## Glycine max Prefoldin subunit 5 (LOC100784222)

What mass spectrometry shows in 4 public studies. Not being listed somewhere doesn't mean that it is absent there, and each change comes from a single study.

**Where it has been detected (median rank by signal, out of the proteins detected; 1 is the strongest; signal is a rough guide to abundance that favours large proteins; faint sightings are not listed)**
  radicle — #960 of 3100 (1 study)
  seed — #1100 of 3500 (1 study)
  alternative protein food — #1300 of 4300 (1 study)
  leaf — #2300 of 7200 (1 study)